## ZEAMMB73_Zm00001d018370 (Leucine aminopeptidase 2 chloroplastic), Zea mays

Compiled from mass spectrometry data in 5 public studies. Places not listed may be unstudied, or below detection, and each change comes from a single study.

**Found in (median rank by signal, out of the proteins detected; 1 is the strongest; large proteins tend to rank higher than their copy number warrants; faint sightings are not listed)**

  root	#47 of 980 (2 studies, 41 to 53)
  leaf	#150 of 1500 (1 study)
  callus	#520 of 1400 (1 study)
  embryo	#840 of 1400 (1 study)

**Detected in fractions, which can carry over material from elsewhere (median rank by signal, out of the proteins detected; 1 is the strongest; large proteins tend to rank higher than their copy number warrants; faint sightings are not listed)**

  leaf, depleted of abundant proteins	#88 of 2100 (1 study)
  root, soluble fraction	#300 of 1100 (1 study)

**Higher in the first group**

  drought (10 days) vs well-watered, in inbred B73, in RuBisCO-depleted leaf extracts of maize inbred B73: 1.7-fold (n=3)